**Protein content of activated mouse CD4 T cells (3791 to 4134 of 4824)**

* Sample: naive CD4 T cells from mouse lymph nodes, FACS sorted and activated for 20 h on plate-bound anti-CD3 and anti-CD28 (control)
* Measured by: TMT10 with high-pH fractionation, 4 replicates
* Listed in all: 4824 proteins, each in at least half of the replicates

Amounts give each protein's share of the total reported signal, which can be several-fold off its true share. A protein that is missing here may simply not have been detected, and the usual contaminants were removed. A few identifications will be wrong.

3791. Cib1 [Q9Z0F4] [45 ppm]
3792. Inpp1 [P49442] [45 ppm]
3793. Rptor [Q8K4Q0] [45 ppm]
3794. Tmem11 [Q8BK08] [45 ppm]
3795. Stat2 [Q9WVL2] [45 ppm]
3796. Dctn3 [Q9Z0Y1] [45 ppm]
3797. Cmtm6 [Q9CZ69] [45 ppm]
3798. Npat [Q8BMA5] [45 ppm]
3799. Nup37 [Q9CWU9] [45 ppm]
3800. Dph2 [Q9CR25] [45 ppm]
3801. Zc3hav1l [Q8BFR1] [45 ppm]
3802. Pef1 [Q8BFY6] [45 ppm]
3803. Znf330 [Q922H9] [45 ppm]
3804. Irf8 [P23611] [45 ppm]
3805. Crabp2 [P22935] [45 ppm]
3806. Trappc12 [Q8K2L8] [45 ppm]
3807. Atpsckmt [Q9D1Z3] [45 ppm]
3808. Dxo [O70348] [45 ppm]
3809. Ndfip2 [Q91ZP6] [45 ppm]
3810. Cep85 [Q8BMK0] [45 ppm]
3811. Gdpgp1 [Q3TLS3] [45 ppm]
3812. Alkbh3 [Q8K1E6] [45 ppm]
3813. Tgtp1/Tgtp2 [Q62293] [45 ppm]
3814. Polr2g [P62488] [44 ppm]
3815. Slc25a13 [Q9QXX4] [44 ppm]
3816. Nck2 [O55033] [44 ppm]
3817. Pex16 [Q91XC9] [44 ppm]
3818. Golga1 [Q9CW79] [44 ppm]
3819. Alkbh7 [Q9D6Z0] [44 ppm]
3820. Wee1 [P47810] [44 ppm]
3821. Snapc2 [Q91XA5] [44 ppm]
3822. Asf1b [Q9DAP7] [44 ppm]
3823. Rnf138 [Q9CQE0] [44 ppm]
3824. Dck [P43346] [44 ppm]
3825. Sdf2 [Q9DCT5] [44 ppm]
3826. Pinx1 [Q9CZX5] [44 ppm]
3827. Dpp8 [Q80YA7] [44 ppm]
3828. Ddx11 [Q6AXC6] [44 ppm]
3829. Ccdc77 [Q9CZH8] [44 ppm]
3830. Uprt [B1AVZ0] [44 ppm]
3831. B3glct [Q8BHT6] [44 ppm]
3832. Traf4 [Q61382] [44 ppm]
3833. Dctn5 [Q9QZB9] [44 ppm]
3834. Coq2 [Q66JT7] [44 ppm]
3835. Cwc25 [Q9DBF7] [44 ppm]
3836. Anxa4 [P97429] [44 ppm]
3837. Hmox2 [O70252] [44 ppm]
3838. Pigt [Q8BXQ2] [44 ppm]
3839. Lef1/Tcf7l2 [P27782] [44 ppm]
3840. Map3k1 [P53349] [44 ppm]
3841. Mindy2 [Q6PDI6] [44 ppm]
3842. Cdk5rap2 [Q8K389] [44 ppm]
3843. Gpr183 [Q3U6B2] [44 ppm]
3844. Polk [Q9QUG2] [44 ppm]
3845. Btbd9 [Q8C726] [44 ppm]
3846. Alg5 [Q9DB25] [44 ppm]
3847. Mad2l1bp [Q9DCX1] [43 ppm]
3848. Chst2 [Q80WV3] [43 ppm]
3849. Stx7 [O70439] [43 ppm]
3850. Col6a1 [Q04857] [43 ppm]
3851. Vps13b [Q80TY5] [43 ppm]
3852. Itm2b [O89051] [43 ppm]
3853. Adat1 [Q9JHI2] [43 ppm]
3854. Mavs [Q8VCF0] [43 ppm]
3855. Bicral [Q8CHH5] [43 ppm]
3856. Fgfr1op2 [Q9CRA9] [43 ppm]
3857. Il2rg [P34902] [43 ppm]
3858. Ercc3 [P49135] [43 ppm]
3859. Dcp2 [Q9CYC6] [43 ppm]
3860. Custos [Q3UY34] [43 ppm]
3861. Pabpn1 [Q8CCS6] [43 ppm]
3862. Hps1 [O08983] [43 ppm]
3863. Dnaja4 [Q9JMC3] [43 ppm]
3864. Mrpl27 [Q99N92] [43 ppm]
3865. Elf1 [Q60775] [43 ppm]
3866. Rnf115 [Q9D0C1] [43 ppm]
3867. Nelfa [Q8BG30] [43 ppm]
3868. Med27 [Q9DB40] [43 ppm]
3869. Snx17 [Q8BVL3] [43 ppm]
3870. Elmod2 [Q8BGF6] [43 ppm]
3871. Dennd11 [Q3UHG7] [43 ppm]
3872. Pde2a [Q922S4] [43 ppm]
3873. Tysnd1 [Q9DBA6] [43 ppm]
3874. Spin1 [Q61142] [43 ppm]
3875. Trpc4ap [Q9JLV2] [43 ppm]
3876. Vta1 [Q9CR26] [43 ppm]
3877. Ttc3 [O88196] [43 ppm]
3878. Abhd12 [Q99LR1] [43 ppm]
3879. Edem1 [Q925U4] [42 ppm]
3880. Ccp110 [Q7TSH4] [42 ppm]
3881. Syne1 [Q6ZWR6] [42 ppm]
3882. Ndufb9 [Q9CQJ8] [42 ppm]
3883. Cyb5b [Q9CQX2] [42 ppm]
3884. Kcna3 [P16390] [42 ppm]
3885. Lsm11 [Q8BUV6] [42 ppm]
3886. Ccdc127 [Q3TC33] [42 ppm]
3887. Lypla2 [Q9WTL7] [42 ppm]
3888. Rce1 [P57791] [42 ppm]
3889. Nipsnap3b [Q9CQE1] [42 ppm]
3890. Q8R3Y5 (Uncharacterized protein C19orf47 homolog) [42 ppm]
3891. Map4k2 [Q61161] [42 ppm]
3892. Zmat5 [Q9CQR5] [42 ppm]
3893. Psen1/Psen2 [P49769] [42 ppm]
3894. Rbks [Q8R1Q9] [42 ppm]
3895. Ampd3 [O08739] [42 ppm]
3896. Pdcd7 [Q9WTY1] [42 ppm]
3897. Mterf1a/Mterf1b [Q8CHZ9] [42 ppm]
3898. Rcor1 [Q8CFE3] [42 ppm]
3899. Oxr1 [Q4KMM3] [42 ppm]
3900. Lpcat3 [Q91V01] [42 ppm]
3901. Traf5 [P70191] [42 ppm]
3902. Ppp2r5e [Q61151] [42 ppm]
3903. Lrrc14 [Q8VC16] [42 ppm]
3904. Stard7 [Q8R1R3] [42 ppm]
3905. Marchf7 [Q9WV66] [42 ppm]
3906. Guf1 [Q8C3X4] [42 ppm]
3907. Zcrb1 [Q9CZ96] [42 ppm]
3908. Cggbp1 [Q8BHG9] [42 ppm]
3909. Trdmt1 [O55055] [42 ppm]
3910. Traf1 [P39428] [42 ppm]
3911. Adh5 [P28474] [42 ppm]
3912. Cep76 [Q0VEJ0] [42 ppm]
3913. Ppil1 [Q9D0W5] [42 ppm]
3914. Pc [Q05920] [42 ppm]
3915. Q91WD4 (UPF0415 protein C7orf25 homolog) [42 ppm]
3916. Ccdc25 [Q78PG9] [42 ppm]
3917. Itgb3 [O54890] [42 ppm]
3918. Tti2 [Q8BGV4] [42 ppm]
3919. Chordc1 [Q9D1P4] [42 ppm]
3920. Gpsm1 [Q6IR34] [42 ppm]
3921. Usp42 [B2RQC2] [41 ppm]
3922. Ddhd2 [Q80Y98] [41 ppm]
3923. Mrpl15 [Q9CPR5] [41 ppm]
3924. Tprn [A2AI08] [41 ppm]
3925. Usp28 [Q5I043] [41 ppm]
3926. Mnt [O08789] [41 ppm]
3927. Zbtb7b [Q64321] [41 ppm]
3928. Niban1 [Q3UW53] [41 ppm]
3929. Znf511 [Q6P0X2] [41 ppm]
3930. Wdr73 [Q9CWR1] [41 ppm]
3931. Cdk5rap1 [Q8BTW8] [41 ppm]
3932. Dop1a [Q8BL99] [41 ppm]
3933. Nt5dc3 [Q3UHB1] [41 ppm]
3934. Aasdhppt [Q9CQF6] [41 ppm]
3935. Tspoap1 [Q7TNF8] [41 ppm]
3936. Recql5 [Q8VID5] [41 ppm]
3937. Nedd4l [Q8CFI0] [41 ppm]
3938. Pofut1 [Q91ZW2] [41 ppm]
3939. Siva1 [O54926] [41 ppm]
3940. Rnf181 [Q9CY62] [41 ppm]
3941. Wdr5 [P61965] [41 ppm]
3942. Mrps26 [Q80ZS3] [41 ppm]
3943. Nagpa [Q8BJ48] [41 ppm]
3944. Crbn [Q8C7D2] [41 ppm]
3945. Srpk2 [O54781] [41 ppm]
3946. Ofd1 [Q80Z25] [41 ppm]
3947. Ap4e1 [Q80V94] [41 ppm]
3948. Slc25a17 [O70579] [41 ppm]
3949. Rfx5 [Q9JL61] [41 ppm]
3950. Tspan14 [Q8QZY6] [41 ppm]
3951. Dnmbp [Q6TXD4] [41 ppm]
3952. Nek7 [Q9ES74] [41 ppm]
3953. Atxn1 [P54254] [40 ppm]
3954. Rbm33 [Q9CXK9] [40 ppm]
3955. Mrps14 [Q9CR88] [40 ppm]
3956. Slc2a1 [P17809] [40 ppm]
3957. Trim65 [Q8BFW4] [40 ppm]
3958. Mllt10 [O54826] [40 ppm]
3959. Pmm1 [O35621] [40 ppm]
3960. Pus10 [Q9D3U0] [40 ppm]
3961. Katnb1 [Q8BG40] [40 ppm]
3962. Sgta [Q8BJU0] [40 ppm]
3963. Spice1 [Q8C804] [40 ppm]
3964. Ppif [Q99KR7] [40 ppm]
3965. Klhl42 [Q8BFQ9] [40 ppm]
3966. Cntrob [Q8CB62] [40 ppm]
3967. Sla [Q60898] [40 ppm]
3968. Mib1 [Q80SY4] [40 ppm]
3969. Ccz1 [Q8C1Y8] [40 ppm]
3970. Txndc11 [Q8K2W3] [40 ppm]
3971. Mknk1 [O08605] [40 ppm]
3972. Mtmr1 [Q9Z2C4] [40 ppm]
3973. Wdr62 [Q3U3T8] [40 ppm]
3974. Trmt11 [Q9CWH5] [40 ppm]
3975. Amacr [O09174] [40 ppm]
3976. Cdyl2 [Q9D5D8] [40 ppm]
3977. Pms2 [P54279] [40 ppm]
3978. Kctd10/Tnfaip1/Kctd13 [Q922M3] [39 ppm]
3979. Dtl [Q3TLR7] [39 ppm]
3980. Mcrs1 [Q99L90] [39 ppm]
3981. Cpt1a [P97742] [39 ppm]
3982. Vma21 [Q78T54] [39 ppm]
3983. Gtf2h4 [O70422] [39 ppm]
3984. Aurkb [O70126] [39 ppm]
3985. Bap1 [Q99PU7] [39 ppm]
3986. Pxn [Q8VI36] [39 ppm]
3987. Tti1 [Q91V83] [39 ppm]
3988. Hmga1 [P17095] [39 ppm]
3989. Fbxo6 [Q9QZN4] [39 ppm]
3990. Arf6 [P62331] [39 ppm]
3991. Ppil3 [Q9D6L8] [39 ppm]
3992. Arb2a [Q3TNH5] [39 ppm]
3993. Map2k7 [Q8CE90] [39 ppm]
3994. Zyx [Q62523] [39 ppm]
3995. Setd7 [Q8VHL1] [39 ppm]
3996. R3hdm4 [Q4VBF2] [39 ppm]
3997. Alcam [Q61490] [39 ppm]
3998. Firrm [Q3TQQ9] [39 ppm]
3999. Lpcat1 [Q3TFD2] [39 ppm]
4000. Atg5 [Q99J83] [39 ppm]
4001. Khdrbs1 [Q60749] [39 ppm]
4002. Adat3 [Q6PAT0] [39 ppm]
4003. Shc1 [P98083] [39 ppm]
4004. Tacc2 [Q9JJG0] [39 ppm]
4005. Znf48 [Q3US17] [39 ppm]
4006. Echdc1 [Q9D9V3] [39 ppm]
4007. Lrrc1 [Q80VQ1] [39 ppm]
4008. Daam1 [Q8BPM0] [39 ppm]
4009. Tango2 [P54797] [39 ppm]
4010. Det1 [Q9D0A0] [39 ppm]
4011. Septin6 [Q9R1T4] [39 ppm]
4012. Rps23 [P62267] [39 ppm]
4013. Kif2c [Q922S8] [39 ppm]
4014. Sco2 [Q8VCL2] [38 ppm]
4015. Mfsd5 [Q921Y4] [38 ppm]
4016. Q5XFZ0 (UPF0711 protein C18orf21 homolog) [38 ppm]
4017. Ash2l [Q91X20] [38 ppm]
4018. Abhd14b [Q8VCR7] [38 ppm]
4019. Leng1 [Q9DB98] [38 ppm]
4020. Antkmt [Q501J2] [38 ppm]
4021. Cdc7 [Q9Z0H0] [38 ppm]
4022. Cbll1 [Q9JIY2] [38 ppm]
4023. Qki [Q9QYS9] [38 ppm]
4024. Fam169b [Q8CHT6] [38 ppm]
4025. Acd [Q5EE38] [38 ppm]
4026. Mbnl1 [Q9JKP5] [38 ppm]
4027. Zfpl1 [Q9DB43] [38 ppm]
4028. Vbp1 [P61759] [38 ppm]
4029. Hras [Q61411] [38 ppm]
4030. Ube2g1 [P62254] [38 ppm]
4031. Josd2 [Q9CR30] [38 ppm]
4032. Map3k11 [Q80XI6] [38 ppm]
4033. H2-Ab1 [P14483] [38 ppm]
4034. Plekhf2 [Q91WB4] [38 ppm]
4035. Zc3h10 [Q8R205] [38 ppm]
4036. Glrx5 [Q80Y14] [38 ppm]
4037. Cenpo [Q8K015] [38 ppm]
4038. Serinc3 [Q9QZI9] [38 ppm]
4039. Trim44 [Q9QXA7] [38 ppm]
4040. Ndufaf7 [Q9CWG8] [37 ppm]
4041. Thbs4 [Q9Z1T2] [37 ppm]
4042. Taf1b [P97358] [37 ppm]
4043. Aurka [P97477] [37 ppm]
4044. Zdhhc6 [Q9CPV7] [37 ppm]
4045. Phf23 [Q8BSN5] [37 ppm]
4046. Uvrag [Q8K245] [37 ppm]
4047. Zeb1 [Q64318] [37 ppm]
4048. Kctd9 [Q80UN1] [37 ppm]
4049. Vezt [Q3ZK22] [37 ppm]
4050. Clcn7 [O70496] [37 ppm]
4051. Suds3 [Q8BR65] [37 ppm]
4052. Mybl2 [P48972] [37 ppm]
4053. Casp8ap2 [Q9WUF3] [37 ppm]
4054. Tprkb [Q8QZZ7] [37 ppm]
4055. Sqle [P52019] [37 ppm]
4056. Znf574 [Q8BY46] [37 ppm]
4057. Hs2st1 [Q8R3H7] [37 ppm]
4058. Sumf1 [Q8R0F3] [37 ppm]
4059. Anapc4 [Q91W96] [37 ppm]
4060. Haus1 [Q8BHX1] [37 ppm]
4061. Dstn [Q9R0P5] [37 ppm]
4062. Cnot6 [Q8K3P5] [36 ppm]
4063. Zbtb7a [O88939] [36 ppm]
4064. Stk26 [Q99JT2] [36 ppm]
4065. Myo19 [Q5SV80] [36 ppm]
4066. Kdm4c [Q8VCD7] [36 ppm]
4067. Sdccag8 [Q80UF4] [36 ppm]
4068. Poc5 [Q9DBS8] [36 ppm]
4069. Nusap1 [Q9ERH4] [36 ppm]
4070. Commd9 [Q8K2Q0] [36 ppm]
4071. Topors [Q80Z37] [36 ppm]
4072. Gpatch1 [Q9DBM1] [36 ppm]
4073. Rmdn1 [Q9DCV4] [36 ppm]
4074. Tasor2 [Q5DTT3] [36 ppm]
4075. Med1 [Q925J9] [36 ppm]
4076. Itgav [P43406] [36 ppm]
4077. Sos1 [Q62245] [36 ppm]
4078. Ldhb [P16125] [36 ppm]
4079. Tsc1 [Q9EP53] [36 ppm]
4080. Cbr4 [Q91VT4] [36 ppm]
4081. Bst2 [Q8R2Q8] [36 ppm]
4082. Dnajb5 [O89114] [36 ppm]
4083. Znf800 [Q0VEE6] [36 ppm]
4084. Kdelr1/Kdelr2 [Q99JH8] [36 ppm]
4085. Yipf3 [Q3UDR8] [36 ppm]
4086. Nadk [P58058] [36 ppm]
4087. Pi4k2a [Q2TBE6] [36 ppm]
4088. Tanc1 [Q0VGY8] [36 ppm]
4089. Prkch [P23298] [36 ppm]
4090. Mindy3 [Q9CV28] [36 ppm]
4091. Btg1 [P62325] [36 ppm]
4092. Psmc3ip [O35047] [36 ppm]
4093. Orc5 [Q9WUV0] [36 ppm]
4094. Rere/Atn1 [Q80TZ9] [36 ppm]
4095. Prex1 [Q69ZK0] [35 ppm]
4096. Clk2 [O35491] [35 ppm]
4097. Icam2 [P35330] [35 ppm]
4098. Pop4 [Q9CR08] [35 ppm]
4099. Pask [Q8CEE6] [35 ppm]
4100. Emc10 [Q3TAS6] [35 ppm]
4101. Timm10 [P62073] [35 ppm]
4102. Poll [Q9QXE2] [35 ppm]
4103. Rnaseh2b [Q80ZV0] [35 ppm]
4104. Rnf168 [Q80XJ2] [35 ppm]
4105. Wdr90 [Q6ZPG2] [35 ppm]
4106. Bfar [Q8R079] [35 ppm]
4107. Dennd1b [Q3U1T9] [35 ppm]
4108. Cnot4 [Q8BT14] [35 ppm]
4109. Shoc2 [O88520] [35 ppm]
4110. Gfod1 [Q3UHD2] [35 ppm]
4111. Cyp20a1 [Q8BKE6] [35 ppm]
4112. Nudt6 [Q8CH40] [35 ppm]
4113. Cic [Q924A2] [35 ppm]
4114. Acox3 [Q9EPL9] [35 ppm]
4115. Nol7 [Q9D7Z3] [35 ppm]
4116. Mrpl43 [Q99N89] [35 ppm]
4117. Cluap1 [Q8R3P7] [35 ppm]
4118. Hgsnat [Q3UDW8] [35 ppm]
4119. Ifit3 [Q64345] [35 ppm]
4120. Thg1l [Q9CY52] [34 ppm]
4121. Mterf2 [Q8BKY8] [34 ppm]
4122. Usp12 [Q9D9M2] [34 ppm]
4123. Meaf6 [Q2VPQ9] [34 ppm]
4124. Lrif1 [Q8CDD9] [34 ppm]
4125. Atpaf1 [Q811I0] [34 ppm]
4126. Ccdc15 [Q8C9M2] [34 ppm]
4127. Usp33 [Q8R5K2] [34 ppm]
4128. Sdf4 [Q61112] [34 ppm]
4129. Srebf2 [Q3U1N2] [34 ppm]
4130. Dph1 [Q5NCQ5] [34 ppm]
4131. Twnk [Q8CIW5] [34 ppm]
4132. Sytl2 [Q99N50] [34 ppm]
4133. Jarid2 [Q62315] [34 ppm]
4134. Znf346 [Q9R0B7] [34 ppm]